Title: Arabidopsis thaliana UGT72E1 (UDP-glycosyltransferase 72E1) [Q94A84]

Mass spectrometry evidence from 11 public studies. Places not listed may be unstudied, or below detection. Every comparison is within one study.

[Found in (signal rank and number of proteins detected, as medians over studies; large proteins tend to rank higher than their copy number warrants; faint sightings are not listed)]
• root	#2800 of 4800 (3 studies, 2000 to 3000)
• seedling	#3400 of 5800 (5 studies, 1100 to 4000)

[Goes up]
• proUBQ10::sfGFP-MfnG (OMY-producing) vs wild type — roots of 14-day-old Arabidopsis thaliana seedlings grown on MS Gelzan plates — 1.9-fold (n=3)
• nitrogen starvation vs control with nitrogen — Arabidopsis thaliana Col-0 plants — 3.1-fold (n=4)
• nitrogen starvation vs control with nitrogen, in atg7 knockout — Arabidopsis thaliana plants — 1.7-fold (n=4)

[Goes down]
• 150 mM NaCl for 2 days vs untreated, in Col-0 — seedlings of Arabidopsis thaliana Col-0 — 2.5-fold (n=3)
• nitrogen starvation vs control with nitrogen, in atg5 knockout — Arabidopsis thaliana plants — 1.6-fold (n=4)

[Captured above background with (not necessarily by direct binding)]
• AHA-labelled click enrichment vs no-AHA control — click-enriched newly synthesized proteins from Arabidopsis thaliana seedlings — quantified only in AHA unstressed (n=4)

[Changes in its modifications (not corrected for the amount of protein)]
• K229 ubiquitination (K-ε-GG) (Q94A84): dexamethasone (10 µM, 6 h, VND7 induction) vs mock, in VND7-VP16-GR line — 10-day-old Arabidopsis thaliana seedlings — 13-fold lower (n=4)